**Proteome of late one-cell mouse embryos (zygotes) [1-270 of 5130]**

Mouse zygotes were collected late in the one-cell stage, after fertilisation but before the first cleavage, and lysed whole for low-input proteomics. At this point the embryo still relies almost entirely on proteins and mRNAs inherited from the oocyte.

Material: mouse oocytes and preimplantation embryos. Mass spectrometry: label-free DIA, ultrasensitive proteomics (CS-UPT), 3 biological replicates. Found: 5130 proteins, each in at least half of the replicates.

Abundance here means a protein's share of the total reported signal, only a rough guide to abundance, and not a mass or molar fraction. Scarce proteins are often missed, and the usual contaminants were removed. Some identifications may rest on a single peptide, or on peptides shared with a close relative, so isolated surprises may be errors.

1. Padi6, Inactive protein-arginine deiminase type-6 [1.8%]
2. Ldhb, L-lactate dehydrogenase B chain [1.8%]
3. Ooep, Oocyte-expressed protein homolog [1.8%]
4. Zp3, Zona pellucida sperm-binding protein 3 [1.6%]
5. Dnmt1, DNA (cytosine-5)-methyltransferase 1 [1.4%]
6. Prdx1, Peroxiredoxin-1 [1.2%]
7. Hspa8, Heat shock cognate 71 kDa protein [1.2%]
8. Hsp90b1, Endoplasmin [1.1%]
9. Pla2g4c, Cytosolic phospholipase A2 gamma [1%]
10. Pdia3, Protein disulfide-isomerase A3 [0.99%]
11. Uhrf1, E3 ubiquitin-protein ligase UHRF1 [0.98%]
12. Bpgm, Bisphosphoglycerate mutase [0.97%]
13. Ubb/Ubc, Polyubiquitin-B [0.88%]
14. Hsp90ab1, Heat shock protein HSP 90-beta [0.85%]
15. Tubb4b, Tubulin beta-4B chain [0.85%]
16. Nlrp14, NACHT, LRR and PYD domains-containing protein 14 [0.77%]
17. Actbl2, Beta-actin-like protein 2 [0.72%]
18. Tle6, Transducin-like enhancer protein 6 [0.66%]
19. Akr1b1, Aldo-keto reductase family 1 member B1 [0.66%]
20. Actc1, Actin, alpha cardiac muscle 1 [0.61%]
21. Ezhip, EZH inhibitory protein [0.6%]
22. Rdx, Radixin [0.59%]
23. Uchl1, Ubiquitin carboxyl-terminal hydrolase isozyme L1 [0.56%]
24. Khdc3, KH domain-containing protein 3 [0.54%]
25. Zbed3, Zinc finger BED domain-containing protein 3 [0.53%]
26. Hspa5, Endoplasmic reticulum chaperone BiP [0.52%]
27. Zp2, Zona pellucida sperm-binding protein 2 [0.51%]
28. Nudt5, ADP-sugar pyrophosphatase [0.51%]
29. Ube2d3, Ubiquitin-conjugating enzyme E2 D3 [0.5%]
30. Ckb, Creatine kinase B-type [0.5%]
31. Prdx4, Peroxiredoxin-4 [0.49%]
32. Pkm, Pyruvate kinase PKM [0.48%]
33. Hsp90aa1, Heat shock protein HSP 90-alpha [0.47%]
34. Ywhaz, 14-3-3 protein zeta/delta [0.47%]
35. Pecr, Peroxisomal trans-2-enoyl-CoA reductase [0.47%]
36. Pebp1, Phosphatidylethanolamine-binding protein 1 [0.46%]
37. Spin1, Spindlin-1 [0.46%]
38. Tuba1a, Tubulin alpha-1A chain [0.44%]
39. Prdx2, Peroxiredoxin-2 [0.44%]
40. G6pdx, Glucose-6-phosphate 1-dehydrogenase X [0.44%]
41. Ldha, L-lactate dehydrogenase A chain [0.42%]
42. Sugt1, Protein SGT1 homolog [0.38%]
43. Aldh2, Aldehyde dehydrogenase, mitochondrial [0.38%]
44. Ywhag, 14-3-3 protein gamma [0.38%]
45. Hspd1, 60 kDa heat shock protein, mitochondrial [0.37%]
46. Cfl1, Cofilin-1 [0.36%]
47. Zp1, Zona pellucida sperm-binding protein 1 [0.36%]
48. Akr1a1, Aldo-keto reductase family 1 member A1 [0.34%]
49. Anxa7, Annexin A7 [0.34%]
50. Gdpd1, Lysophospholipase D GDPD1 [0.34%]
51. Sugp1, SURP and G-patch domain-containing protein 1 [0.33%]
52. P4hb, Protein disulfide-isomerase [0.32%]
53. Hspe1, 10 kDa heat shock protein, mitochondrial [0.32%]
54. Cryl1, Lambda-crystallin homolog [0.32%]
55. Aldh9a1, 4-trimethylaminobutyraldehyde dehydrogenase [0.32%]
56. Nlrp4f, NACHT, LRR and PYD domains-containing protein 4F [0.31%]
57. Nlrp5, NACHT, LRR and PYD domains-containing protein 5 [0.31%]
58. Aldoa, Fructose-bisphosphate aldolase A [0.31%]
59. Cltc, Clathrin heavy chain 1 [0.3%]
60. Gyg1, Glycogenin-1 [0.3%]
61. Adss2, Adenylosuccinate synthetase isozyme 2 [0.29%]
62. Aass, Alpha-aminoadipic semialdehyde synthase, mitochondrial [0.28%]
63. Npm2, Nucleoplasmin-2 [0.27%]
64. Actb, Actin, cytoplasmic 1 [0.27%]
65. Nudc, Nuclear migration protein nudC [0.27%]
66. Eef2, Elongation factor 2 [0.26%]
67. Acat1, Acetyl-CoA acetyltransferase, mitochondrial [0.26%]
68. Paox, Peroxisomal N(1)-acetyl-spermine/spermidine oxidase [0.24%]
69. Ran, GTP-binding nuclear protein Ran [0.24%]
70. Hsph1, Heat shock protein 105 kDa [0.23%]
71. Ogdh, 2-oxoglutarate dehydrogenase complex component E1 [0.23%]
72. Eif4a1, Eukaryotic initiation factor 4A-I [0.22%]
73. Dld, Dihydrolipoyl dehydrogenase, mitochondrial [0.21%]
74. Prdx5, Peroxiredoxin-5, mitochondrial [0.21%]
75. Actg1, Actin, cytoplasmic 2 [0.21%]
76. Hspa9, Stress-70 protein, mitochondrial [0.21%]
77. Nlrp4a, NACHT, LRR and PYD domains-containing protein 4A [0.21%]
78. Cs, Citrate synthase, mitochondrial [0.21%]
79. Ppia, Peptidyl-prolyl cis-trans isomerase A [0.2%]
80. Vcp, Transitional endoplasmic reticulum ATPase [0.2%]
81. Gapdh, Glyceraldehyde-3-phosphate dehydrogenase [0.2%]
82. Ywhab, 14-3-3 protein beta/alpha [0.2%]
83. Nlrp9b, NACHT, LRR and PYD domains-containing protein 9B [0.19%]
84. Vat1, Synaptic vesicle membrane protein VAT-1 homolog [0.19%]
85. Hyou1, Hypoxia up-regulated protein 1 [0.19%]
86. Atp5f1a, ATP synthase F(1) complex subunit alpha, mitochondrial [0.19%]
87. Gsta1, Glutathione S-transferase A1 [0.19%]
88. Oas1d, Inactive 2'-5'-oligoadenylate synthase 1D [0.19%]
89. Gdi2, Rab GDP dissociation inhibitor beta [0.18%]
90. Eef1a1, Elongation factor 1-alpha 1 [0.18%]
91. Lcp1, Plastin-2 [0.18%]
92. Aldh7a1, Alpha-aminoadipic semialdehyde dehydrogenase [0.17%]
93. Kpnb1, Importin subunit beta-1 [0.17%]
94. Uba1, Ubiquitin-like modifier-activating enzyme 1 [0.17%]
95. Mdh2, Malate dehydrogenase, mitochondrial [0.17%]
96. Mtmr14, Phosphatidylinositol-3,5-bisphosphate 3-phosphatase MTMR14 [0.17%]
97. Nsf, Vesicle-fusing ATPase [0.17%]
98. Bcl2l10, Bcl-2-like protein 10 [0.16%]
99. Arg2, Arginase-2, mitochondrial [0.16%]
100. Rufy1, RUN and FYVE domain-containing protein 1 [0.16%]
101. Sod1, Superoxide dismutase [Cu-Zn] [0.16%]
102. Tubb6, Tubulin beta-6 chain [0.16%]
103. Mvp, Major vault protein [0.16%]
104. Gsta4, Glutathione S-transferase A4 [0.16%]
105. Eno1, Alpha-enolase [0.15%]
106. Ggct, Gamma-glutamylcyclotransferase [0.15%]
107. Plaa, Phospholipase A-2-activating protein [0.15%]
108. Cct3, T-complex protein 1 subunit gamma [0.14%]
109. Dppa5a, Developmental pluripotency-associated protein 5A [0.14%]
110. Nsfl1c, NSFL1 cofactor p47 [0.14%]
111. Slc25a31, ADP/ATP translocase 4 [0.14%]
112. Dlst, Dihydrolipoyllysine-residue succinyltransferase component of 2-oxoglutarate dehydrogenase complex, mitochondrial [0.14%]
113. Pdia6, Protein disulfide-isomerase A6 [0.14%]
114. Wdr1, WD repeat-containing protein 1 [0.13%]
115. Tpd52, Tumor protein D52 [0.13%]
116. Gda, Guanine deaminase [0.13%]
117. Miox, Inositol oxygenase [0.13%]
118. Gstm5, Glutathione S-transferase Mu 5 [0.13%]
119. Cct8, T-complex protein 1 subunit theta [0.13%]
120. Idh3a, Isocitrate dehydrogenase [NAD] subunit alpha, mitochondrial [0.13%]
121. Ak2, Adenylate kinase 2, mitochondrial [0.13%]
122. Calr, Calreticulin [0.13%]
123. H3c1/H3c2, Histone H3.1 [0.12%]
124. Ak4, Adenylate kinase 4, mitochondrial [0.12%]
125. Ybx2, Y-box-binding protein 2 [0.12%]
126. Eef1d, Elongation factor 1-delta [0.12%]
127. Mdh1, Malate dehydrogenase, cytoplasmic [0.12%]
128. Hspa4, Heat shock 70 kDa protein 4 [0.12%]
129. Atp5f1b, ATP synthase F(1) complex catalytic subunit beta, mitochondrial [0.12%]
130. Bub1b, Mitotic checkpoint serine/threonine-protein kinase BUB1 beta [0.11%]
131. St13, Hsc70-interacting protein [0.11%]
132. Pdcd5, Programmed cell death protein 5 [0.11%]
133. Isyna1, Inositol-3-phosphate synthase 1 [0.11%]
134. Slc25a5, ADP/ATP translocase 2 [0.11%]
135. Cct7, T-complex protein 1 subunit eta [0.11%]
136. Arhgdia, Rho GDP-dissociation inhibitor 1 [0.11%]
137. Cul1, Cullin-1 [0.11%]
138. Sh3bgrl3, SH3 domain-binding glutamic acid-rich-like protein 3 [0.11%]
139. Skp1, S-phase kinase-associated protein 1 [0.11%]
140. Gmds, GDP-mannose 4,6 dehydratase [0.11%]
141. Pcbp1, Poly(rC)-binding protein 1 [0.11%]
142. Psmd5, 26S proteasome non-ATPase regulatory subunit 5 [0.11%]
143. Tubb2a, Tubulin beta-2A chain [0.11%]
144. Rab11b, Ras-related protein Rab-11B [0.11%]
145. Tubb5, Tubulin beta-5 chain [0.11%]
146. Phb1, Prohibitin 1 [0.1%]
147. Slbp, Histone RNA hairpin-binding protein [0.1%]
148. Tubb4a, Tubulin beta-4A chain [0.1%]
149. Cand1, Cullin-associated NEDD8-dissociated protein 1 [0.1%]
150. Trim32, E3 ubiquitin-protein ligase TRIM32 [0.1%]
151. Hist1h2bp, Histone H2B type 1-P [0.1%]
152. Ywhae, 14-3-3 protein epsilon [0.1%]
153. Slc25a3, Solute carrier family 25 member 3 [0.1%]
154. Otub1, Ubiquitin thioesterase OTUB1 [0.1%]
155. Nap1l4, Nucleosome assembly protein 1-like 4 [0.1%]
156. Tcp1, T-complex protein 1 subunit alpha [0.1%]
157. Copa, Coatomer subunit alpha [0.1%]
158. Pcna, Proliferating cell nuclear antigen [0.1%]
159. Impdh2, Inosine-5'-monophosphate dehydrogenase 2 [0.099%]
160. Immt, MICOS complex subunit Mic60 [0.099%]
161. Eloc, Elongin-C [0.099%]
162. Pycr3, Pyrroline-5-carboxylate reductase 3 [0.097%]
163. Vapa, Vesicle-associated membrane protein-associated protein A [0.097%]
164. Guf1, Translation factor Guf1, mitochondrial [0.096%]
165. Pafah1b3, Platelet-activating factor acetylhydrolase IB subunit alpha1 [0.096%]
166. Phb2, Prohibitin-2 [0.095%]
167. Kbtbd8, Kelch repeat and BTB domain-containing protein 8 [0.095%]
168. Akr7a2, Aflatoxin B1 aldehyde reductase member 2 [0.093%]
169. Fahd2a, Oxaloacetate tautomerase Fahd2a, mitochondrial [0.093%]
170. Tkt, Transketolase [0.091%]
171. Kpna2, Importin subunit alpha-1 [0.091%]
172. Apeh, Acylamino-acid-releasing enzyme [0.091%]
173. Stip1, Stress-induced-phosphoprotein 1 [0.091%]
174. Srsf1, Serine/arginine-rich splicing factor 1 [0.091%]
175. Dnm1l, Dynamin-1-like protein [0.09%]
176. Myl6, Myosin light polypeptide 6 [0.09%]
177. Rhpn2, Rhophilin-2 [0.09%]
178. Rgn, Regucalcin [0.089%]
179. Rabl3, Rab-like protein 3 [0.089%]
180. Rab7a, Ras-related protein Rab-7a [0.088%]
181. Eef1g, Elongation factor 1-gamma [0.087%]
182. Adcy6, Adenylate cyclase type 6 [0.087%]
183. Rhot1, Mitochondrial Rho GTPase 1 [0.086%]
184. H4c1, Histone H4 [0.086%]
185. Rps25, Small ribosomal subunit protein eS25 [0.085%]
186. Ddost, Dolichyl-diphosphooligosaccharide--protein glycosyltransferase 48 kDa subunit [0.085%]
187. Fxr1, RNA-binding protein FXR1 [0.085%]
188. Pdia4, Protein disulfide-isomerase A4 [0.085%]
189. Acox3, Peroxisomal acyl-coenzyme A oxidase 3 [0.084%]
190. Nlrp4e, NACHT, LRR and PYD domains-containing protein 4E [0.084%]
191. Ddb1, DNA damage-binding protein 1 [0.084%]
192. Tomm34, Mitochondrial import receptor subunit TOM34 [0.083%]
193. Lsm3, U6 snRNA-associated Sm-like protein LSm3 [0.083%]
194. Ddx3x, ATP-dependent RNA helicase DDX3X [0.081%]
195. Calm1/Calm2/Calm3, Calmodulin-1 [0.081%]
196. Clint1, Clathrin interactor 1 [0.081%]
197. Lonp1, Lon protease homolog, mitochondrial [0.08%]
198. Hsd17b4, Peroxisomal multifunctional enzyme type 2 [0.08%]
199. Rab6a, Ras-related protein Rab-6A [0.079%]
200. Thop1, Thimet oligopeptidase [0.076%]
201. Ppp2r1a, Serine/threonine-protein phosphatase 2A 65 kDa regulatory subunit A alpha isoform [0.076%]
202. Tubb2b, Tubulin beta-2B chain [0.076%]
203. Ddx19a, ATP-dependent RNA helicase DDX19A [0.076%]
204. Pgs1, CDP-diacylglycerol--glycerol-3-phosphate 3-phosphatidyltransferase, mitochondrial [0.075%]
205. Galm, Galactose mutarotase [0.075%]
206. Dcakd, Dephospho-CoA kinase domain-containing protein [0.075%]
207. Pgls, 6-phosphogluconolactonase [0.075%]
208. Tbc1d15, TBC1 domain family member 15 [0.075%]
209. Ddx6, Probable ATP-dependent RNA helicase DDX6 [0.074%]
210. Map4, Microtubule-associated protein 4 [0.073%]
211. Afg3l2, Mitochondrial inner membrane m-AAA protease component AFG3L2 [0.073%]
212. Psmd9, 26S proteasome non-ATPase regulatory subunit 9 [0.073%]
213. Glrx, Glutaredoxin-1 [0.071%]
214. Gpi, Glucose-6-phosphate isomerase [0.071%]
215. Fkbp1a, Peptidyl-prolyl cis-trans isomerase FKBP1A [0.071%]
216. Znf496, Zinc finger protein 496 [0.071%]
217. Park7, Parkinson disease protein 7 homolog [0.071%]
218. Pgk1, Phosphoglycerate kinase 1 [0.07%]
219. Pdcd6ip, Programmed cell death 6-interacting protein [0.07%]
220. Rpl7a, Large ribosomal subunit protein eL8 [0.07%]
221. Marchf5, E3 ubiquitin-protein ligase MARCHF5 [0.069%]
222. Lsm14b, Protein LSM14 homolog B [0.069%]
223. Oas1c, Inactive 2'-5' oligoadenylate synthetase 1C [0.069%]
224. Atp6v1b2, V-type proton ATPase subunit B, brain isoform [0.068%]
225. Prkcsh, Glucosidase 2 subunit beta [0.068%]
226. Gatd3, Glutamine amidotransferase-like class 1 domain-containing protein 3, mitochondrial [0.068%]
227. Tacc3, Transforming acidic coiled-coil-containing protein 3 [0.068%]
228. Psmf1, Proteasome inhibitor PI31 subunit [0.067%]
229. Ppp3cb, Serine/threonine-protein phosphatase 2B catalytic subunit beta isoform [0.067%, found in 2 of 3]
230. Nasp, Nuclear autoantigenic sperm protein [0.067%]
231. Nipsnap2, Protein NipSnap homolog 2 [0.067%]
232. Acp1, Low molecular weight phosphotyrosine protein phosphatase [0.067%]
233. Myl12b, Myosin regulatory light chain 12B [0.067%]
234. Rab14, Ras-related protein Rab-14 [0.067%]
235. Ahcy, Adenosylhomocysteinase [0.066%]
236. Ppa1, Inorganic pyrophosphatase [0.066%]
237. Fam151a, Protein FAM151A [0.066%]
238. Grhpr, Glyoxylate reductase/hydroxypyruvate reductase [0.066%]
239. Aifm1, Apoptosis-inducing factor 1, mitochondrial [0.065%]
240. Cct2, T-complex protein 1 subunit beta [0.065%]
241. Snx12, Sorting nexin-12 [0.065%]
242. Copb2, Coatomer subunit beta' [0.065%]
243. Rpl6, Large ribosomal subunit protein eL6 [0.065%]
244. Srm, Spermidine synthase [0.065%]
245. Ldhc, L-lactate dehydrogenase C chain [0.064%]
246. Cct6a, T-complex protein 1 subunit zeta [0.064%]
247. Psmb6, Proteasome subunit beta type-6 [0.063%]
248. S100a9, Protein S100-A9 [0.063%]
249. Pls1, Plastin-1 [0.063%]
250. Arf5, ADP-ribosylation factor 5 [0.063%]
251. Ywhaq, 14-3-3 protein theta [0.063%]
252. Naxe, NAD(P)H-hydrate epimerase [0.062%]
253. Rpl13, Large ribosomal subunit protein eL13 [0.062%]
254. Parp12, Protein mono-ADP-ribosyltransferase PARP12 [0.062%]
255. Atp5mf, ATP synthase F(0) complex subunit f, mitochondrial [0.062%]
256. Tpi1, Triosephosphate isomerase [0.062%]
257. Fh, Fumarate hydratase, mitochondrial [0.061%]
258. Ccdc110, Coiled-coil domain-containing protein 110 [0.061%]
259. Lrrc47, Leucine-rich repeat-containing protein 47 [0.061%]
260. Rbbp4, Histone-binding protein RBBP4 [0.061%]
261. Ube2m, NEDD8-conjugating enzyme Ubc12 [0.06%]
262. Crym, Ketimine reductase mu-crystallin [0.06%]
263. Prdx3, Thioredoxin-dependent peroxide reductase, mitochondrial [0.059%]
264. Cox4i1, Cytochrome c oxidase subunit 4 isoform 1, mitochondrial [0.059%]
265. Atp5po, ATP synthase peripheral stalk subunit OSCP, mitochondrial [0.059%]
266. Myh9, Myosin-9 [0.059%]
267. Hint1, Adenosine 5'-monophosphoramidase HINT1 [0.059%]
268. Hadhb, Trifunctional enzyme subunit beta, mitochondrial [0.059%]
269. Rps14, Small ribosomal subunit protein uS11 [0.058%]
270. Tfam, Transcription factor A, mitochondrial [0.058%]

The list is still dominated by maternally supplied proteins, such as the subcortical maternal complex members Padi6, Ooep, Tle6 and Khdc3, together with Nlrp14 and the zona pellucida proteins. The maternal factor Ezhip, an inhibitor of PRC2 methyltransferase activity, is also among the most abundant proteins.